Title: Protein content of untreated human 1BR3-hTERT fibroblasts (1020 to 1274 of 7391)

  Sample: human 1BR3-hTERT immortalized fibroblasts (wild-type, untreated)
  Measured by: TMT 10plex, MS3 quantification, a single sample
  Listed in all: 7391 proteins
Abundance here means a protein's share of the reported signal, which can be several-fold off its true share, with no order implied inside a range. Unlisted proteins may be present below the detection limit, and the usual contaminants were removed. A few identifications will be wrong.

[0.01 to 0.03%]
  ACAD9
  ACAT2
  ADNP
  AFDN
  AHSA1
  AIMP2
  AK3
  ANP32B
  AP1G1
  AP1M1
  AP2M1
  AQR
  ARF4
  ARHGAP1
  ARHGAP35
  ARID1A
  ARPC1B
  ARPC5
  ATP5F1C
  ATP5PB
  ATP6V1A
  ATP6V1B2
  ATRX
  ATXN10
  BAG3
  BCAR1
  BICD2
  BLMH
  BMS1
  BPTF
  BRIX1
  CAP2
  CAPZA1
  CBR1
  CCDC124
  CCDC137
  CCDC86
  CCDC88A
  CD2AP
  CDC27
  CDC42BPB
  CDH2
  CHAMP1
  CIP2A
  CLASP1
  COMT
  COPS2
  CPD
  CPSF1
  CRNKL1
  CSNK2A1
  CSTF3
  CTSD
  CUL2
  CUL4A
  CWC22
  CYCS
  DDX50
  DIAPH3
  DLAT
  DNAAF5
  DNAJB1
  DNTTIP2
  DPP3
  DUT
  DYNC1LI2
  EBNA1BP2
  ECHS1
  EDC4
  EHBP1
  EHD1
  EIF2D
  EIF3M
  EIF6
  ELAC2
  EMC1
  EMD
  ENAH
  EPS15
  EPS15L1
  ERC1
  ERO1A
  ERP44
  EXOC3
  EXOC4
  FAF1
  FAM136A
  FHL2
  FIP1L1
  FLOT2
  FTO
  FYCO1
  GBA1
  GBE1
  GIGYF2
  GPS1
  GSN
  GTF3C1
  H1-2
  HDGFL2
  HEXB
  HIP1
  HK2
  HMGB2
  HOOK3
  IKBIP
  KIF15
  KIFC1
  KLC2
  KNTC1
  LARP4
  LARP7
  LIG3
  LPP
  LRRC47
  LSS
  MAGOH
  MANF
  MAP7D1
  MAPRE1
  MAT2B
  MCMBP
  MICAL1
  MICU1
  MLEC
  MMS19
  MMUT
  MRPS22
  MRPS9
  MTOR
  MYH10
  MYO1E
  MYO6
  NAPG
  NBN
  NDUFA9
  NELFB
  NHERF1
  NIFK
  NIPBL
  NOC2L
  NOC3L
  NOP14
  NRP1
  NUCKS1
  NUDCD1
  NUP160
  NXF1
  OGDH
  OS9
  PAK2
  PALLD
  PBDC1
  PBK
  PCNT
  PEBP1
  PELP1
  PFDN2
  PFDN6
  PGAM5
  PHB2
  PLCB3
  PLXNB2
  PNPT1
  POP1
  PPID
  PPIE
  PPP1R10
  PRDX5
  PRKAR1A
  PRKCA
  PRPF19
  PRPF31
  PSMA3
  PSMA5
  PSMA6
  PTPN23
  PXDN
  RBM14
  RBM15
  RBM22
  RBM6
  RCN2
  RNMT
  RPL13
  RPL14
  RPL19
  RPL22
  RPL35
  RPS13
  RSF1
  RTF2
  SAMHD1
  SARS1
  SASH1
  SBDS
  SCAF11
  SEC23B
  SEC61A1
  SEMA7A
  SF3A2
  SH3GL1
  SIN3A
  SKP1
  SLC25A13
  SLC25A24
  SLIT2
  SMS
  SMU1
  SNRPB
  SOD1
  STAG2
  STAT3
  STAU1
  SUB1
  SUCLA2
  SUGP2
  SWAP70
  SYNJ2
  TACC1
  TBCA
  TBRG4
  TENM3
  TFAM
  TGFBI
  THOP1
  TM9SF3
  TMEM109
  TMEM43
  TMX1
  TNC
  TOMM34
  TOR1AIP1
  TRIM25
  TRMT10C
  TSG101
  TTLL12
  TXNL1
  UBA52
  UCHL5
  UMPS
  UQCRC1
  USP47
  USP9X
  UTP15
  UTP6
  VASP
  VBP1
  VDAC2
  VPS35L
  VRK1
  WAPL
  ZC3H11A
  ZNF622
  ZPR1